== Arabidopsis thaliana SOBER1 – Carboxylesterase SOBER1 ==

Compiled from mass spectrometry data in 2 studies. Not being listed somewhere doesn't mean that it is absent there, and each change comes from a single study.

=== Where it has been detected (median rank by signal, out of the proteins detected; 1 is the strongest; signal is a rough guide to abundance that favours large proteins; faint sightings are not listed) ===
whole plant | rank 4000 of 10000 (1 study)

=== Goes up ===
pNHP1 line vs wild type — leaves of 28-day-old Arabidopsis thaliana plants — 3.3-fold (n=3)
pNHP2 line vs wild type — leaves of 28-day-old Arabidopsis thaliana plants — 3.5-fold (n=3)